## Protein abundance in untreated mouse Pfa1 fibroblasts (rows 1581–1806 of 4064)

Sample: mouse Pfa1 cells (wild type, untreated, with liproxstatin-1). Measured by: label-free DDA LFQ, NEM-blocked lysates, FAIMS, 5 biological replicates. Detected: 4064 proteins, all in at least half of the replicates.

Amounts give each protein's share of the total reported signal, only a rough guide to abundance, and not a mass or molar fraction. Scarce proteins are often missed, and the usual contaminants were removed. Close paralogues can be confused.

| gene | description | abundance (ppm) | found in |
| --- | --- | --- | --- |
| Srprb | Signal recognition particle receptor subunit beta | 63 | 5/5 |
| Rrp12 | RRP12-like protein | 63 | 5/5 |
| Tubg1/Tubg2 | Tubulin gamma-1 chain | 63 | 4/5 |
| Bri3bp | BRI3-binding protein | 63 | 4/5 |
| Herc4 | Probable E3 ubiquitin-protein ligase HERC4 | 63 | 4/5 |
| Pdcl3 | Phosducin-like protein 3 | 62 | 5/5 |
| Otud6b | Deubiquitinase OTUD6B | 62 | 5/5 |
| Epha2 | Ephrin type-A receptor 2 | 62 | 5/5 |
| Tomm40 | Mitochondrial import receptor subunit TOM40 homolog | 62 | 5/5 |
| Cc2d1a | Coiled-coil and C2 domain-containing protein 1A | 62 | 4/5 |
| Ensa | Alpha-endosulfine | 62 | 5/5 |
| Ttc1 | Tetratricopeptide repeat protein 1 | 62 | 4/5 |
| Cryz | Quinone oxidoreductase | 62 | 4/5 |
| Hnrnpul2 | Heterogeneous nuclear ribonucleoprotein U-like protein 2 | 62 | 5/5 |
| Nup43 | Nucleoporin Nup43 | 62 | 5/5 |
| Mlec | Malectin | 62 | 5/5 |
| Sec23a | Protein transport protein Sec23A | 62 | 5/5 |
| Hadh | Hydroxyacyl-coenzyme A dehydrogenase, mitochondrial | 62 | 4/5 |
| Alad | Delta-aminolevulinic acid dehydratase | 62 | 5/5 |
| Tmem33 | Transmembrane protein 33 | 62 | 4/5 |
| Ube2v2 | Ubiquitin-conjugating enzyme E2 variant 2 | 62 | 4/5 |
| Stk3 | Serine/threonine-protein kinase 3 | 61 | 5/5 |
| Sacm1l | Phosphatidylinositol-3-phosphatase SAC1 | 61 | 5/5 |
| Cbfb | Core-binding factor subunit beta | 61 | 4/5 |
| Degs1 | Sphingolipid delta(4)-desaturase DES1 | 61 | 4/5 |
| Sdad1 | Protein SDA1 homolog | 61 | 5/5 |
| Dnajb1 | DnaJ homolog subfamily B member 1 | 61 | 5/5 |
| Atp6ap1 | V-type proton ATPase subunit S1 | 61 | 5/5 |
| Spcs1 | Signal peptidase complex subunit 1 | 61 | 4/5 |
| Ube2m | NEDD8-conjugating enzyme Ubc12 | 61 | 5/5 |
| Pmm2 | Phosphomannomutase 2 | 61 | 5/5 |
| Nol6 | Nucleolar protein 6 | 61 | 4/5 |
| Copg2 | Coatomer subunit gamma-2 | 61 | 5/5 |
| Ppp2r5d | Serine/threonine-protein phosphatase 2A 56 kDa regulatory subunit | 60 | 5/5 |
| Acad9 | Complex I assembly factor ACAD9, mitochondrial | 60 | 5/5 |
| Prmt3 | Protein arginine N-methyltransferase 3 | 60 | 4/5 |
| Brd2 | Bromodomain-containing protein 2 | 60 | 5/5 |
| Rap2c | Ras-related protein Rap-2c | 60 | 3/5 |
| Bcl2l13 | Bcl-2-like protein 13 | 60 | 4/5 |
| Aldh16a1 | Aldehyde dehydrogenase family 16 member A1 | 60 | 4/5 |
| Cdca3 | Cell division cycle-associated protein 3 | 60 | 5/5 |
| Fads2 | Acyl-CoA 6-desaturase | 60 | 4/5 |
| Ppil3 | Peptidyl-prolyl cis-trans isomerase-like 3 | 60 | 5/5 |
| Rnmt | mRNA cap guanine-N(7) methyltransferase | 60 | 5/5 |
| Znf280c | Zinc finger protein 280C | 60 | 4/5 |
| Rps6ka3 | Ribosomal protein S6 kinase alpha-3 | 60 | 4/5 |
| Hmgn5 | High mobility group nucleosome-binding domain-containing protein 5 | 60 | 5/5 |
| Rpa3 | Replication protein A 14 kDa subunit | 60 | 5/5 |
| Vbp1 | Prefoldin subunit 3 | 60 | 4/5 |
| Thoc1 | THO complex subunit 1 | 60 | 5/5 |
| Ddt | D-dopachrome decarboxylase | 60 | 5/5 |
| Ccdc124 | Coiled-coil domain-containing protein 124 | 60 | 5/5 |
| Cndp2 | Cytosolic non-specific dipeptidase | 60 | 5/5 |
| Vamp3/Vamp2 | Vesicle-associated membrane protein 3 | 60 | 5/5 |
| Strn | Striatin | 60 | 5/5 |
| Osbp | Oxysterol-binding protein 1 | 60 | 5/5 |
| Nxf1 | Nuclear RNA export factor 1 | 60 | 5/5 |
| Eif5 | Eukaryotic translation initiation factor 5 | 59 | 5/5 |
| Ifi204 | Interferon-activable protein 204 | 59 | 4/5 |
| Pinx1 | PIN2/TERF1-interacting telomerase inhibitor 1 | 59 | 5/5 |
| Mrpl3 | Large ribosomal subunit protein uL3m | 59 | 4/5 |
| Mrps35 | Small ribosomal subunit protein mS35 | 59 | 3/5 |
| Hp1bp3 | Heterochromatin protein 1-binding protein 3 | 59 | 5/5 |
| Snap23 | Synaptosomal-associated protein 23 | 59 | 5/5 |
| Abcf3 | ATP-binding cassette sub-family F member 3 | 59 | 5/5 |
| Tsfm | Elongation factor Ts, mitochondrial | 59 | 5/5 |
| Dctn1 | Dynactin subunit 1 | 59 | 5/5 |
| Sco1 | Protein SCO1 homolog, mitochondrial | 59 | 4/5 |
| Junb | Transcription factor JunB | 58 | 5/5 |
| Ubqln4 | Ubiquilin-4 | 58 | 5/5 |
| Mrps27 | Small ribosomal subunit protein mS27 | 58 | 5/5 |
| Ndc1 | Nucleoporin NDC1 | 58 | 5/5 |
| Ptbp3 | Polypyrimidine tract-binding protein 3 | 58 | 4/5 |
| Sh3bgrl3 | SH3 domain-binding glutamic acid-rich-like protein 3 | 58 | 5/5 |
| Rprd2 | Regulation of nuclear pre-mRNA domain-containing protein 2 | 58 | 4/5 |
| Fam98b | Protein FAM98B | 58 | 4/5 |
| Fam107b | Protein FAM107B | 58 | 4/5 |
| Yars2 | Tyrosine--tRNA ligase, mitochondrial | 58 | 5/5 |
| Mvd | Diphosphomevalonate decarboxylase | 58 | 5/5 |
| Ythdf2 | YTH domain-containing family protein 2 | 58 | 5/5 |
| Tm9sf3 | Transmembrane 9 superfamily member 3 | 58 | 4/5 |
| Ctnnb1 | Catenin beta-1 | 58 | 5/5 |
| Epb41l3 | Erythrocyte membrane protein band 4.1 like 3 | 58 | 5/5 |
| Eps8 | Epidermal growth factor receptor kinase substrate 8 | 58 | 5/5 |
| Mat2b | Methionine adenosyltransferase 2 subunit beta | 57 | 5/5 |
| Kpna1 | Importin subunit alpha-5 | 57 | 4/5 |
| Col5a2 | Collagen alpha-2(V) chain | 57 | 5/5 |
| Ppil4 | Peptidyl-prolyl cis-trans isomerase-like 4 | 57 | 4/5 |
| Otulin | Ubiquitin thioesterase otulin | 57 | 5/5 |
| Pdlim7 | PDZ and LIM domain protein 7 | 57 | 5/5 |
| Cat | Catalase | 57 | 5/5 |
| Nucb1 | Nucleobindin-1 | 57 | 5/5 |
| Magt1 | Dolichyl-diphosphooligosaccharide--protein glycosyltransferase subunit MAGT1 | 57 | 4/5 |
| Ppp4r1 | Serine/threonine-protein phosphatase 4 regulatory subunit 1 | 57 | 5/5 |
| Xrcc5 | X-ray repair cross-complementing protein 5 | 57 | 5/5 |
| Chchd3 | MICOS complex subunit Mic19 | 57 | 5/5 |
| Stau1 | Double-stranded RNA-binding protein Staufen homolog 1 | 57 | 5/5 |
| Ano6 | Anoctamin-6 | 57 | 4/5 |
| Ap1g1 | AP-1 complex subunit gamma-1 | 57 | 4/5 |
| Ankfy1 | Rabankyrin-5 | 57 | 5/5 |
| Uhrf1 | E3 ubiquitin-protein ligase UHRF1 | 57 | 5/5 |
| Utp20 | Small subunit processome component 20 homolog | 57 | 5/5 |
| Arpc5l | Actin-related protein 2/3 complex subunit 5-like protein | 56 | 4/5 |
| Cherp | Calcium homeostasis endoplasmic reticulum protein | 56 | 4/5 |
| Trmt61a | tRNA (adenine(58)-N(1))-methyltransferase catalytic subunit TRMT61A | 56 | 4/5 |
| Naa20 | N-alpha-acetyltransferase 20 | 56 | 4/5 |
| Kif4 | Chromosome-associated kinesin KIF4 | 56 | 5/5 |
| Zw10 | Centromere/kinetochore protein zw10 homolog | 56 | 4/5 |
| Rcn3 | Reticulocalbin-3 | 56 | 4/5 |
| Prkca | Protein kinase C alpha type | 56 | 5/5 |
| Guk1 | Guanylate kinase | 56 | 5/5 |
| Tecr | Very-long-chain enoyl-CoA reductase | 56 | 4/5 |
| Serpine1 | Plasminogen activator inhibitor 1 | 56 | 5/5 |
| Ptcd3 | Small ribosomal subunit protein mS39 | 56 | 4/5 |
| Dynlt1 | Dynein light chain Tctex-type 1 | 56 | 3/5 |
| Dhrs7b | Dehydrogenase/reductase SDR family member 7B | 56 | 5/5 |
| Eps15l1 | Epidermal growth factor receptor substrate 15-like 1 | 56 | 5/5 |
| Znf326 | DBIRD complex subunit ZNF326 | 56 | 4/5 |
| Thyn1 | Thymocyte nuclear protein 1 | 56 | 5/5 |
| Soat1 | Sterol O-acyltransferase 1 | 56 | 4/5 |
| Washc2 | WASH complex subunit 2 | 56 | 5/5 |
| Kpna6 | Importin subunit alpha-7 | 56 | 5/5 |
| Sf3a2 | Splicing factor 3A subunit 2 | 56 | 5/5 |
| Cers5 | Ceramide synthase 5 | 55 | 4/5 |
| Gar1 | H/ACA ribonucleoprotein complex subunit 1 | 55 | 4/5 |
| Mfge8 | Lactadherin | 55 | 4/5 |
| Prpf31 | U4/U6 small nuclear ribonucleoprotein Prp31 | 55 | 4/5 |
| Bak1 | Bcl-2 homologous antagonist/killer | 55 | 4/5 |
| Timm29 | Mitochondrial import inner membrane translocase subunit Tim29 | 55 | 5/5 |
| Uqcrq | Cytochrome b-c1 complex subunit 8 | 55 | 4/5 |
| Aspscr1 | Tether containing UBX domain for GLUT4 | 55 | 5/5 |
| Prkaca | cAMP-dependent protein kinase catalytic subunit alpha | 55 | 5/5 |
| Slc1a5 | Neutral amino acid transporter B(0) | 55 | 5/5 |
| Gtf2f1 | General transcription factor IIF subunit 1 | 55 | 5/5 |
| Acadl | Long-chain specific acyl-CoA dehydrogenase, mitochondrial | 55 | 5/5 |
| Emc1 | ER membrane protein complex subunit 1 | 55 | 5/5 |
| Mrpl50 | Large ribosomal subunit protein mL50 | 55 | 4/5 |
| Paf1 | RNA polymerase II-associated factor 1 homolog | 55 | 5/5 |
| Sord | Sorbitol dehydrogenase | 55 | 5/5 |
| Mapk3 | Mitogen-activated protein kinase 3 | 55 | 5/5 |
| Mnat1 | CDK-activating kinase assembly factor MAT1 | 55 | 4/5 |
| Tns3 | Tensin-3 | 55 | 5/5 |
| Blvrb | Flavin reductase (NADPH) | 55 | 5/5 |
| Bola2 | BolA-like protein 2 | 55 | 5/5 |
| Ppp4r2 | Serine/threonine-protein phosphatase 4 regulatory subunit 2 | 55 | 5/5 |
| Dohh | Deoxyhypusine hydroxylase | 55 | 4/5 |
| Cul3 | Cullin-3 | 55 | 5/5 |
| Cpne3 | Copine-3 | 55 | 5/5 |
| Ethe1 | Persulfide dioxygenase ETHE1, mitochondrial | 55 | 4/5 |
| Ddah2 | Putative hydrolase DDAH2 | 55 | 5/5 |
| Prkaa1 | 5'-AMP-activated protein kinase catalytic subunit alpha-1 | 55 | 5/5 |
| Ptpn23 | Tyrosine-protein phosphatase non-receptor type 23 | 55 | 5/5 |
| Mrpl4 | Large ribosomal subunit protein uL4m | 55 | 4/5 |
| Gsk3b | Glycogen synthase kinase-3 beta | 54 | 5/5 |
| Oga | Protein O-GlcNAcase | 54 | 5/5 |
| Maged2 | Melanoma-associated antigen D1 | 54 | 3/5 |
| Tbcd | Tubulin-specific chaperone D | 54 | 5/5 |
| Arl8a | ADP-ribosylation factor-like protein 8A | 54 | 4/5 |
| Cstf2t | Cleavage stimulation factor subunit 2 tau variant | 54 | 5/5 |
| Wdr75 | WD repeat-containing protein 75 | 54 | 4/5 |
| Inppl1 | Phosphatidylinositol 3,4,5-trisphosphate 5-phosphatase 2 | 54 | 4/5 |
| Rab21 | Ras-related protein Rab-21 | 54 | 5/5 |
| Specc1 | Cytospin-B | 54 | 5/5 |
| Cdc40 | Pre-mRNA-processing factor 17 | 54 | 4/5 |
| Klhl22 | Kelch-like protein 22 | 54 | 5/5 |
| Stat3 | Signal transducer and activator of transcription 3 | 54 | 5/5 |
| Cdk2 | Cyclin-dependent kinase 2 | 54 | 4/5 |
| Pigs | GPI-anchor transamidase component PIGS | 54 | 5/5 |
| Flii | Protein flightless-1 homolog | 54 | 5/5 |
| Bccip | BRCA2 and CDKN1A-interacting protein | 54 | 4/5 |
| Lnpep | Leucyl-cystinyl aminopeptidase | 54 | 4/5 |
| Elp4 | Elongator complex protein 4 | 54 | 5/5 |
| Tial1 | Nucleolysin TIAR | 54 | 4/5 |
| Ufd1 | Ubiquitin recognition factor in ER-associated degradation protein 1 | 54 | 5/5 |
| Pno1 | RNA-binding protein PNO1 | 54 | 5/5 |
| Nol9 | Polynucleotide 5'-hydroxyl-kinase NOL9 | 54 | 4/5 |
| Rbm12 | RNA-binding protein 12 | 54 | 5/5 |
| Sec22b | Vesicle-trafficking protein SEC22b | 54 | 5/5 |
| Nisch | Nischarin | 53 | 5/5 |
| Eif4ebp1 | Eukaryotic translation initiation factor 4E-binding protein 1 | 53 | 5/5 |
| Rrp1 | Ribosomal RNA processing protein 1 homolog A | 53 | 5/5 |
| Rbx1 | E3 ubiquitin-protein ligase RBX1 | 53 | 5/5 |
| Tor1aip2 | Torsin-1A-interacting protein 2 | 53 | 4/5 |
| Lamb1 | Laminin subunit beta-1 | 53 | 5/5 |
| Dap3 | Small ribosomal subunit protein mS29 | 53 | 4/5 |
| Dlgap5 | Disks large-associated protein 5 | 53 | 5/5 |
| Vta1 | Vacuolar protein sorting-associated protein VTA1 homolog | 53 | 5/5 |
| Yme1l1 | ATP-dependent zinc metalloprotease YME1L1 | 53 | 5/5 |
| Cth | Cystathionine gamma-lyase | 53 | 5/5 |
| Hectd1 | E3 ubiquitin-protein ligase HECTD1 | 53 | 5/5 |
| Atp13a1 | Endoplasmic reticulum transmembrane helix translocase | 53 | 5/5 |
| Rsl24d1 | Probable ribosome biogenesis protein RLP24 | 53 | 5/5 |
| Dcakd | Dephospho-CoA kinase domain-containing protein | 53 | 5/5 |
| Gigyf2 | GRB10-interacting GYF protein 2 | 53 | 5/5 |
| Afdn | Afadin | 53 | 5/5 |
| Kif23 | Kinesin-like protein KIF23 | 53 | 5/5 |
| Ppp1r10 | Serine/threonine-protein phosphatase 1 regulatory subunit 10 | 53 | 5/5 |
| Ilk | Scaffold protein ILK | 53 | 5/5 |
| Spcs3 | Signal peptidase complex subunit 3 | 52 | 4/5 |
| Hibadh | 3-hydroxyisobutyrate dehydrogenase, mitochondrial | 52 | 5/5 |
| Slc25a10 | Mitochondrial dicarboxylate carrier | 52 | 4/5 |
| Polr1d | DNA-directed RNA polymerases I and III subunit RPAC2 | 52 | 5/5 |
| Cpsf1 | Cleavage and polyadenylation specificity factor subunit 1 | 52 | 5/5 |
| Pcid2 | PCI domain-containing protein 2 | 52 | 4/5 |
| Pak1ip1 | p21-activated protein kinase-interacting protein 1 | 52 | 5/5 |
| Smad2 | Mothers against decapentaplegic homolog 2 | 52 | 4/5 |
| Cdc27 | Cell division cycle protein 27 homolog | 52 | 5/5 |
| Vps13c | Intermembrane lipid transfer protein VPS13C | 52 | 5/5 |
| Tpx2 | Targeting protein for Xklp2 | 52 | 5/5 |
| Rprd1a | Regulation of nuclear pre-mRNA domain-containing protein 1A | 52 | 5/5 |
| Sympk | Symplekin | 52 | 5/5 |
| Tmlhe | Trimethyllysine dioxygenase, mitochondrial | 52 | 5/5 |
| Ddx3y | ATP-dependent RNA helicase DDX3Y | 52 | 3/5 |
| Ogfr | Opioid growth factor receptor | 52 | 5/5 |
| Baiap2 | BAR/IMD domain-containing adapter protein 2 | 52 | 5/5 |
| Aip | AH receptor-interacting protein | 52 | 4/5 |
| Papola | Poly(A) polymerase alpha | 52 | 5/5 |
| Prpf4 | U4/U6 small nuclear ribonucleoprotein Prp4 | 51 | 5/5 |
| Ddx56 | Probable ATP-dependent RNA helicase DDX56 | 51 | 5/5 |
| Mad2l1 | Mitotic spindle assembly checkpoint protein MAD2A | 51 | 4/5 |
| Mepce | 7SK snRNA methylphosphate capping enzyme | 51 | 4/5 |
| Plrg1 | Pleiotropic regulator 1 | 51 | 5/5 |
| Trmt6 | tRNA (adenine(58)-N(1))-methyltransferase non-catalytic subunit TRM6 | 51 | 5/5 |
| Nae1 | NEDD8-activating enzyme E1 regulatory subunit | 51 | 5/5 |
| Fxn | Frataxin, mitochondrial | 51 | 4/5 |
| Hdac1 | Histone deacetylase 1 | 51 | 5/5 |